# Mus musculus Epb4.1 – Protein 4.1 [A2A842]

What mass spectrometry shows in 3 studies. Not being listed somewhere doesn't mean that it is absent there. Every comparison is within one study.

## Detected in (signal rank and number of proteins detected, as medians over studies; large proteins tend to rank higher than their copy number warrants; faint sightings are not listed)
- ML-1 cells; #2600 of 7000 (1 study)

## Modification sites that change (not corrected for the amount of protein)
- S151 and/or S153 phosphorylation (A2A842): mouse Ba/F3 pro-B cells expressing JAK2 V617F; Ybx1 shRNA knockdown vs non-targeting shRNA: 1.9x higher (n=4)
- S154 phosphorylation (A2A842): mouse Ba/F3 pro-B cells expressing JAK2; JAK2 V617F vs wild-type JAK2, both untreated: 2x higher (n=4)
- S506 phosphorylation (A2A842): mouse Ba/F3 pro-B cells expressing JAK2; ruxolitinib and EPO vs EPO alone, wild-type JAK2: 2.5x higher (n=4)
- S521 phosphorylation (A2A842): mouse Ba/F3 pro-B cells expressing JAK2; JAK2 V617F vs wild-type JAK2, both untreated: quantified only in V617F untreated (n=4)
- S526 phosphorylation (A2A842): mouse Ba/F3 pro-B cells expressing JAK2; ruxolitinib and EPO vs EPO alone, wild-type JAK2: 2.4x higher (n=4)
- S526 phosphorylation (A2A842): mouse Ba/F3 pro-B cells expressing JAK2 V617F; Ybx1 shRNA knockdown vs non-targeting shRNA: quantified only in Ybx1 knockdown (n=4)
- S579 phosphorylation (A2A842): mouse Ba/F3 pro-B cells expressing JAK2; EPO vs untreated, wild-type JAK2: quantified only in WT EPO (n=4)
- S763 phosphorylation (A0A068WAQ5): quiescent primary lung fibroblasts from mice, grown to confluence in culture; 32 °C vs 37 °C, both in 350 mOsm/l medium: 1.4x higher (n=2)
- S94 phosphorylation (A2A842): mouse Ba/F3 pro-B cells expressing JAK2; JAK2 V617F vs wild-type JAK2, both untreated: 2.7x higher (n=4)
- S94 phosphorylation (A2A842): mouse Ba/F3 pro-B cells expressing JAK2; ruxolitinib and EPO vs EPO alone, wild-type JAK2: 2.3x higher (n=4)
- S97 phosphorylation (A2A842): mouse Ba/F3 pro-B cells expressing JAK2; ruxolitinib and EPO vs EPO alone, wild-type JAK2: 1.6x higher (n=4)
- T157 phosphorylation (A2A842): mouse Ba/F3 pro-B cells expressing JAK2; JAK2 V617F vs wild-type JAK2, both untreated: 1.8x higher (n=4)